# yfiC – Uncharacterized ABC transporter ATP-binding protein YfiC, Bacillus subtilis

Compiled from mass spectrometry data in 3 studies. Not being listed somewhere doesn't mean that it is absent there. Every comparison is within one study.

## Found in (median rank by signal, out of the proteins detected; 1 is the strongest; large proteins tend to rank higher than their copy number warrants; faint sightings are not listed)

* pellicle biofilm; no. 1700 of 2500 (1 study)

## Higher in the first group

* 3% ethanol (60 min) vs untreated, in stressosome deletion strain, in Bacillus subtilis PY79 cells with clean deletion of rsbRA-rsbS and all other stressosome components: quantified only in Deletion ethanol (n=3)
* 30 min at 54 °C vs before heat shock, ymcA deletion, in Bacillus subtilis cultures grown in LB medium at 37 °C: 3.6-fold (n=3)